Title: Rattus norvegicus Abca17 (ATP-binding cassette sub-family A member 17)

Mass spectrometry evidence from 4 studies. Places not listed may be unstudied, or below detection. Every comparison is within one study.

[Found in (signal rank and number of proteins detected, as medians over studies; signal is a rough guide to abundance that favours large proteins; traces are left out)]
  NR8383 cells; rank 460 of 1300 (1 study)
  spermatids; rank 1300 of 4200 (1 study)
  spermatocytes; rank 1500 of 4300 (1 study)
  lung; rank 1400 of 2700 (1 study)
  testis; rank 1500 of 2900 (2 studies, 980 to 2000)

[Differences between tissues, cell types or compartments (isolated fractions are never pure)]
  kidney vs lung [Rattus norvegicus]: 3.3-fold lower (n=8, technical repeats)
  testis vs liver, both fresh frozen [Rattus norvegicus]: 1.5-fold lower (n=4)